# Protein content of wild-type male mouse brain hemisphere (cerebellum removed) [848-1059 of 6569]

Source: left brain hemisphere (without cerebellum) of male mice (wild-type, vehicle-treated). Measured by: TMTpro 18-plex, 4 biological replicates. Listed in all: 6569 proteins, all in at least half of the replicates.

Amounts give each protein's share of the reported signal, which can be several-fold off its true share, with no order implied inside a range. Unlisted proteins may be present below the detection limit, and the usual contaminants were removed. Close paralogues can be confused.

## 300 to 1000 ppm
Acot1 (Acyl-coenzyme A thioesterase 1); Acot11 (Acyl-coenzyme A thioesterase 11); Acot7 (Cytosolic acyl coenzyme A thioester hydrolase); Acsf2 (Medium-chain acyl-CoA ligase ACSF2, mitochondrial); Adap1 (ArfGAP with dual PH domains 1); Ahcyl1 (S-adenosylhomocysteine hydrolase-like protein 1); Arhgef7 (Rho guanine nucleotide exchange factor 7); Arl8b (ADP-ribosylation factor-like protein 8B); Arpc5l (Actin-related protein 2/3 complex subunit 5-like protein); Brsk1 (Serine/threonine-protein kinase BRSK1); Ca2 (Carbonic anhydrase 2).
Ccar1 (Cell division cycle and apoptosis regulator protein 1); Cend1 (Cell cycle exit and neuronal differentiation protein 1); Cfl2 (Cofilin-2); Crym (Ketimine reductase mu-crystallin); Csrp1 (Cysteine and glycine-rich protein 1); Cttnbp2 (Cortactin-binding protein 2); Ddx39b (Spliceosome RNA helicase Ddx39b); Dnaja1 (DnaJ homolog subfamily A member 1); Dnm2 (Dynamin-2); Eif3b (Eukaryotic translation initiation factor 3 subunit B); Eif3c (Eukaryotic translation initiation factor 3 subunit C).
Epha4 (Ephrin type-A receptor 4); Exoc4 (Exocyst complex component 4); Fabp3 (Fatty acid-binding protein, heart); Fabp5 (Fatty acid-binding protein 5); Farp1 (FERM, ARHGEF and pleckstrin domain-containing protein 1); Get3 (ATPase GET3); Gmps (GMP synthase [glutamine-hydrolyzing]); Grhpr (Glyoxylate reductase/hydroxypyruvate reductase); Gspt1 (Eukaryotic peptide chain release factor GTP-binding subunit ERF3A); Gtf2i (General transcription factor II-I); Hba (Hemoglobin subunit alpha).
Hist1h2af/Hist1h2ap/Hist1h2ao/… (Histone H2A type 1-F); Hmgn5 (High mobility group nucleosome-binding domain-containing protein 5); Hspa2 (Heat shock-related 70 kDa protein 2); Icam5 (Intercellular adhesion molecule 5); Mcu (Calcium uniporter protein, mitochondrial); Napa (Alpha-soluble NSF attachment protein); Ncs1 (Neuronal calcium sensor 1); Numbl (Numb-like protein); Oat (Ornithine aminotransferase, mitochondrial); Otub1 (Ubiquitin thioesterase OTUB1); Plaa (Phospholipase A-2-activating protein).
Plxnb1 (Plexin-B1); Ppp2r5d (Serine/threonine-protein phosphatase 2A 56 kDa regulatory subunit); Prdx3 (Thioredoxin-dependent peroxide reductase, mitochondrial); Prxl2a (Peroxiredoxin-like 2A); Psmc1 (26S proteasome regulatory subunit 4); Psmd11 (26S proteasome non-ATPase regulatory subunit 11); Ptpa (Serine/threonine-protein phosphatase 2A activator); Rab3gap1 (Rab3 GTPase-activating protein catalytic subunit); Rapgef4 (Rap guanine nucleotide exchange factor 4); Rpl7 (Large ribosomal subunit protein uL30); Rps6 (Small ribosomal subunit protein eS6).
Septin11 (Septin-11); Specc1 (Cytospin-B); Strn (Striatin); Syt2 (Synaptotagmin-2); Tmx3 (Protein disulfide-isomerase TMX3); Tnks1bp1 (182 kDa tankyrase-1-binding protein).

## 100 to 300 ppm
Abce1 (ATP-binding cassette sub-family E member 1); Ablim2 (Actin-binding LIM protein 2); Acadm (Medium-chain specific acyl-CoA dehydrogenase, mitochondrial); Acot13 (Acyl-coenzyme A thioesterase 13); Actr2 (Actin-related protein 2); Actr3b (Actin-related protein 3B); Adcy5 (Adenylate cyclase type 5); Adsl (Adenylosuccinate lyase); Agk (Acylglycerol kinase, mitochondrial); Ahi1 (Jouberin); Ampd2 (AMP deaminase 2); Anxa2 (Annexin A2); Apoe (Apolipoprotein E); App (Amyloid-beta precursor protein); Atp1b3 (Sodium/potassium-transporting ATPase subunit beta-3); Atp5f1c (ATP synthase F(1) complex subunit gamma, mitochondrial); Atp6ap1 (V-type proton ATPase subunit S1); Bcr (Breakpoint cluster region protein); Bdh1 (D-beta-hydroxybutyrate dehydrogenase, mitochondrial).
Bphl (Serine hydrolase BPHL); Cab39 (Calcium-binding protein 39); Cacna1a (Voltage-dependent P/Q-type calcium channel subunit alpha-1A); Cacna1e (Voltage-dependent R-type calcium channel subunit alpha-1E); Cadm4 (Cell adhesion molecule 4); Cars1 (Cysteine--tRNA ligase, cytoplasmic); Cdh13 (Cadherin-13); Celf2 (CUGBP Elav-like family member 2); Chl1 (Neural cell adhesion molecule L1-like protein); Cnksr2 (Connector enhancer of kinase suppressor of ras 2); Copb1 (Coatomer subunit beta); Cplx2 (Complexin-2); Crocc (Rootletin); Cryab (Alpha-crystallin B chain); Csnk2a1 (Casein kinase II subunit alpha); Ctnna1 (Catenin alpha-1); Cul1 (Cullin-1); Cul2 (Cullin-2); Dbnl (Drebrin-like protein).
Dctn4 (Dynactin subunit 4); Dgkb (Diacylglycerol kinase beta); Dlgap3 (Disks large-associated protein 3); Dnajb1 (DnaJ homolog subfamily B member 1); Dock3 (Dedicator of cytokinesis protein 3); Dync1i1 (Cytoplasmic dynein 1 intermediate chain 1); Ehd1 (EH domain-containing protein 1); Elob (Elongin-B); Epn1 (Epsin-1); Erlin2 (Erlin-2); FAM120A (Constitutive coactivator of PPAR-gamma-like protein 1); Farsb (Phenylalanine--tRNA ligase beta subunit); Fech (Ferrochelatase, mitochondrial); Gja1 (Gap junction alpha-1 protein); Gnb5 (Guanine nucleotide-binding protein subunit beta-5); Grk2 (Beta-adrenergic receptor kinase 1); Gstt3 (glutathione transferase); Gucy1b1 (Guanylate cyclase soluble subunit beta-1); Hars1 (Histidine--tRNA ligase, cytoplasmic).
Hnrnpa0 (Heterogeneous nuclear ribonucleoprotein A0); Hnrnpc (Heterogeneous nuclear ribonucleoproteins C1/C2); Hsd17b4 (Peroxisomal multifunctional enzyme type 2); Ilf2 (Interleukin enhancer-binding factor 2); Ipo5 (Importin-5); Itpka (Inositol-trisphosphate 3-kinase A); Lama5 (Laminin subunit alpha-5); Map1s (Microtubule-associated protein 1S); Mfn2 (Mitofusin-2); Mmut (Methylmalonyl-CoA mutase, mitochondrial); Mpp3 (MAGUK p55 subfamily member 3); Mtdh (Protein LYRIC); Nap1l1 (Nucleosome assembly protein 1-like 1); Ndrg4 (Protein NDRG4); Ndufb10 (NADH dehydrogenase [ubiquinone] 1 beta subcomplex subunit 10); Ndufs4 (NADH dehydrogenase [ubiquinone] iron-sulfur protein 4, mitochondrial); Ndufs7 (NADH dehydrogenase [ubiquinone] iron-sulfur protein 7, mitochondrial); Nmral1 (NmrA-like family domain-containing protein 1); Nsfl1c (NSFL1 cofactor p47).
Nudc (Nuclear migration protein nudC); Oga (Protein O-GlcNAcase); Olfm1 (Noelin); Osbp (Oxysterol-binding protein 1); Pakap (PALM2-AKAP2 fusion protein); Palm (Paralemmin-1); Pcmt1 (Protein-L-isoaspartate(D-aspartate) O-methyltransferase); Pde10a (cAMP and cAMP-inhibited cGMP 3',5'-cyclic phosphodiesterase 10A); Pex5l (PEX5-related protein); Pfn2 (Profilin-2); Pitpnm2 (Membrane-associated phosphatidylinositol transfer protein 2); Plcb4 (Phosphoinositide phospholipase C); Ppp2r5e (Serine/threonine-protein phosphatase 2A 56 kDa regulatory subunit epsilon isoform); Ppp3ca (Protein phosphatase 3 catalytic subunit alpha); Prkar1a (cAMP-dependent protein kinase type I-alpha regulatory subunit); Prkcsh (Glucosidase 2 subunit beta); Prnp (Major prion protein); Prpf19 (Pre-mRNA-processing factor 19); Psap (Prosaposin).
Psma1 (Proteasome subunit alpha type-1); Psma5 (Proteasome subunit alpha type-5); Psma6 (Proteasome subunit alpha type-6); Psmc3 (26S proteasome regulatory subunit 6A); Psmc4 (26S proteasome regulatory subunit 6B); Pspc1 (Paraspeckle component 1); Ptprn2 (Receptor-type tyrosine-protein phosphatase N2); Purb (Transcriptional regulator protein Pur-beta); Rabggta (Geranylgeranyl transferase type-2 subunit alpha); Rac1/Rac2 (Ras-related C3 botulinum toxin substrate 1); Rala (Ras-related protein Ral-A); Ran (GTP-binding nuclear protein Ran); Ranbp2 (E3 SUMO-protein ligase RanBP2); Rap1gap (Rap1 GTPase-activating protein 1); Rgs6 (Regulator of G-protein signaling 6); Rgs7 (Regulator of G protein signaling 7); Rpl5 (Large ribosomal subunit protein uL18); Rps10; Rps13 (Small ribosomal subunit protein uS15).
Rps2 (Small ribosomal subunit protein uS5); Rps8 (Small ribosomal subunit protein eS8); Sae1 (SUMO-activating enzyme subunit 1); Sar1a (Small COPII coat GTPase SAR1A); Selenbp1/Selenbp2 (Methanethiol oxidase); Serpinb6 (Serpin B6); Sgip1 (SH3-containing GRB2-like protein 3-interacting protein 1); Sh3gl3 (Endophilin-A3); Sh3kbp1 (SH3 domain-containing kinase-binding protein 1); Slc25a23 (Mitochondrial adenyl nucleotide antiporter SLC25A23); Slc2a3 (Solute carrier family 2, facilitated glucose transporter member 3); Smarcc2 (SWI/SNF complex subunit SMARCC2); Snx12 (Sorting nexin-12); Spag9 (C-Jun-amino-terminal kinase-interacting protein 4); Spr (Sepiapterin reductase); Srr (Serine racemase); Srsf1 (Serine/arginine-rich splicing factor 1); Srsf3 (Serine/arginine-rich splicing factor 3); Stxbp5l (Syntaxin-binding protein 5-like).
Sugt1 (Protein SGT1 homolog); Tanc2 (Protein TANC2); Tceal5 (Transcription elongation factor A protein-like 5); Tjp2 (Tight junction protein 2); Tnpo2 (Transportin-2); Tppp3 (Tubulin polymerization-promoting protein family member 3); Tpt1 (Translationally-controlled tumor protein); Trappc8 (Trafficking protein particle complex 8); Txnl1 (Thioredoxin-like protein 1); Uba2 (SUMO-activating enzyme subunit 2); Ube3a (Ubiquitin-protein ligase E3A); Ubqln2 (Ubiquilin-2); Vcpip1 (Deubiquitinating protein VCPIP1); Vps45 (Vacuolar protein sorting-associated protein 45); Vps50 (Syndetin); Wdr47 (WD repeat-containing protein 47); Xpnpep1 (Xaa-Pro aminopeptidase 1); Zc2hc1a (Zinc finger C2HC domain-containing protein 1A).